# TG 16:0_17:0_22:6

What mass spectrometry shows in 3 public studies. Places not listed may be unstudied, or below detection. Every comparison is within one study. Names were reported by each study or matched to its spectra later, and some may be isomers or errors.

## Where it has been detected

skeletal muscle (Danio rerio); 1 study
adrenal gland (Mus musculus); 1 study
kidney (Mus musculus); 1 study
skeletal muscle (Mus musculus); 1 study
small intestine (Mus musculus); 1 study
testis (Mus musculus); 1 study
bone marrow-derived macrophages (Mus musculus); 1 study

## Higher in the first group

LPS plus IFNγ vs untreated [bone marrow-derived macrophages from mice]: 11-fold (n=4)